# Ogdh, 2-oxoglutarate dehydrogenase complex component E1 in Rattus norvegicus

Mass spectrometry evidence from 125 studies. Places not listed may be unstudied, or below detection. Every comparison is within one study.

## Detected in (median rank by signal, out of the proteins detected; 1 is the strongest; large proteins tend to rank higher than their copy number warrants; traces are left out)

- left ventricle	#20 of 5400 (1 study)
- right atrium	#38 of 5700 (1 study)
- left atrium	#38 of 5600 (1 study)
- right ventricle	#34 of 3200 (2 studies, 23 to 44)
- heart ventricle	#42 of 2100 (1 study)
- heart left ventricle	#65 of 3000 (6 studies, 7 to 100)
- heart	#55 of 2100 (14 studies, middle half 36 to 85)
- cardiomyocyte-neuron co-culture	#60 of 2500 (1 study)
- neurointermediate lobe of pituitary	#140 of 7400 (2 studies, 110 to 170)
- cardiomyocytes	#100 of 3500 (4 studies, 85 to 420)
- visual cortex	#86 of 1900 (1 study)
- kidney tubules	#170 of 5900 (1 study)
- frontal cortex	#180 of 5800 (2 studies, 120 to 230)
- medial amygdala	#160 of 4500 (1 study)
- glomerulus	#200 of 6200 (1 study)
- R28 cells	#180 of 4200 (1 study)
- neocortex	#170 of 3300 (1 study)
- plantaris muscle	#100 of 1100 (1 study)
- atrial cardiomyocytes	#200 of 4400 (1 study)
- cochlea	#150 of 2000 (1 study)
- skeletal muscle	#170 of 2600 (2 studies, 150 to 180)
- kidney	#180 of 2900 (5 studies, 140 to 330)
- tibialis anterior muscle	#86 of 640 (1 study)
- muscle	#130 of 1400 (1 study)
- hippocampus	#220 of 3800 (10 studies, middle half 180 to 250)
- NR8383 macrophages	#130 of 1300 (1 study)
- cerebellar white matter	#260 of 4900 (1 study)
- lateral septum	#230 of 3800 (1 study)
- cerebellum molecular layer	#290 of 5100 (1 study)
- medial prefrontal cortex	#270 of 4500 (1 study)
- thymus	#250 of 3800 (1 study)
- brain	#230 of 2800 (7 studies, 190 to 360)
- nucleus accumbens	#340 of 5900 (2 studies, 260 to 430)
- spinal cord	#360 of 6200 (3 studies, 43 to 440)
- gastrocnemius muscle	#98 of 400 (1 study)
- ovary	#260 of 2400 (1 study)
- spinal dorsal horn	#210 of 1700 (1 study)
- cerebral cortex	#330 of 3900 (1 study)
- trigeminal ganglion	#370 of 4800 (1 study)
- prostate	#340 of 3900 (1 study)
- submandibular gland	#380 of 4700 (1 study)
- colon	#250 of 1800 (1 study)
- lung	#440 of 5100 (3 studies, 420 to 620)
- bone marrow mesenchymal stromal cells	#530 of 7300 (1 study)
- liver	#360 of 3300 (13 studies, middle half 270 to 600)
- Sertoli cells	#420 of 4400 (1 study)
- NR8383 cells	#400 of 3700 (2 studies, 140 to 670)
- cultured neuronal cells	#570 of 6300 (1 study)
- liver microtissues	#220 of 880 (1 study)
- cardiac fibroblasts	#410 of 2800 (1 study)
- cortical neurons	#470 of 3300 (2 studies, 400 to 540)
- primitive heart tube	#700 of 7100 (1 study)
- INS-1 832/13 cells	#520 of 3200 (1 study)
- biotube graft	#370 of 1600 (1 study)
- RCS cells	#540 of 3400 (1 study)
- oligodendrocyte precursor cells	#620 of 3400 (1 study)
- C6 cells	#400 of 1300 (1 study)
- INS-1 cells	#780 of 5000 (1 study)
- spermatocytes	#760 of 4300 (1 study)
- INS-1E cells	#920 of 6300 (2 studies, 880 to 970)
- spermatids	#780 of 4200 (1 study)
- skin	#340 of 780 (1 study)
- cerebrospinal fluid	#400 of 990 (1 study)
- astrocytes	#800 of 3700 (1 study)
- testis	#730 of 3000 (4 studies, 560 to 800)
- retina	#370 of 690 (1 study)
- heart primordium	#1200 of 7200 (1 study)
- primary hepatocytes	#680 of 2200 (1 study)
- spleen	#780 of 2600 (1 study)
- blood	#750 of 1400 (1 study)
- PC12 cells	#1400 of 3700 (2 studies, 890 to 1900)

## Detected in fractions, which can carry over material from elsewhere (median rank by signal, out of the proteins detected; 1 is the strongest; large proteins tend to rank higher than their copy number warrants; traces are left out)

- heart, mitochondria	#11 of 790 (1 study)
- prefrontal cortex, synaptosomes	#37 of 1800 (1 study)
- frontal cortex, synaptosomes	#78 of 6700 (1 study)
- cardiomyocytes, membranes and myofilaments	#37 of 1500 (1 study)
- hippocampus, synaptosomes	#88 of 2100 (1 study)
- forebrain, postsynaptic density lattice	#46 of 360 (1 study)
- hippocampus, synaptoneurosomes	#160 of 3800 (1 study)
- right ventricle, mitochondria	#140 of 2500 (1 study)
- cultured neurons, membranes	#140 of 2300 (1 study)
- outer renal cortex, depleted of abundant proteins	#150 of 1500 (1 study)
- striatum, membranes	#190 of 2400 (1 study)
- juxtamedullary renal cortex, depleted of abundant proteins	#150 of 1500 (1 study)
- INS-1E cells, membranes	#380 of 9300 (1 study)
- prefrontal cortex, cytosol	#170 of 1200 (2 studies)
- L6 myoblasts, membranes	#390 of 6200 (1 study)
- kidney, mitochondria	#200 of 810 (1 study)
- liver, microsomes	#610 of 5400 (1 study)
- brain, synaptic vesicles	#510 of 3200 (1 study)
- INS-1E cells, nucleus	#910 of 9300 (1 study)

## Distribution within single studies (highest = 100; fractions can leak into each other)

- left ventricle 100, right ventricle 80, right atrium 38, left atrium 37
- heart 100, skeletal muscle 61, kidney 36, brain 21, down to spleen 5
- kidney 100, skeletal muscle 77, lung 22, testis 14
- kidney 100, brain 52, liver 30, testis 20
- fractions of INS-1E cells: membranes 100, nucleus 53, whole 38, cytoplasm 1

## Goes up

- angiotumoroid (tumor cells plus microvascular fragments) vs tumor cell spheroid [angiotumoroids of primary rat breast tumor cells co-cultured with adipose-derived microvascular fragments in low-attachment culture vs spheroids of primary rat breast tumor cells grown in low-attachment culture]: 1.7-fold (n=4)
- 3 days of differentiation vs undifferentiated myoblasts [membrane-enriched fraction of rat L6 myoblast cell line differentiated into myotubes]: 1.4-fold (n=3)
- 7-day myotubes vs undifferentiated myoblasts [membrane-enriched fraction of rat L6 myoblast cell line differentiated into myotubes]: 1.7-fold (n=3)

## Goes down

- 50 µM proprotein convertase inhibitor vs DMSO [serum-free culture medium of rat C6 glioma cells]: 3.5-fold (n=3)

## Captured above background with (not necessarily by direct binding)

- AKAP2 immunoprecipitation vs control IgG [anti-AKAP2 immunoprecipitations from primary rat cardiac fibroblasts]: 99-fold (n=3)

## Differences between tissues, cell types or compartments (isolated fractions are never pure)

- synaptic vesicle fraction vs synaptosome fraction [Rattus norvegicus brain]: 8.2-fold lower (n=3)
- brain vs liver [Rattus norvegicus]: 1.9-fold higher (n=3)
- cardiac fibroblasts vs cardiomyocytes [Rattus norvegicus]: 3.9-fold lower (n=3)
- cytoplasm vs total lysate [Rattus norvegicus INS-1E cells]: 44-fold lower (n=3)
- membrane fraction vs total lysate [Rattus norvegicus INS-1E cells]: 2-fold higher (n=3)
- kidney vs lung [Rattus norvegicus]: 5.3-fold higher (n=8, technical repeats)
- kidney vs liver [Rattus norvegicus]: 3.2-fold higher (n=3)
- left atrium vs left ventricle [heart tissue of rats]: 2.7-fold lower (n=3)
- liver vs brain [Rattus norvegicus]: 2.7-fold lower (n=8, technical repeats)
- lung vs kidney [Rattus norvegicus]: 4.9-fold lower (n=4)
- skeletal muscle vs liver, both fresh frozen [Rattus norvegicus]: 7.5-fold higher (n=4)
- right atrium vs right ventricle [heart tissue of rats]: 2.1-fold lower (n=3)
- testis vs kidney [Rattus norvegicus]: 6.6-fold lower (n=4)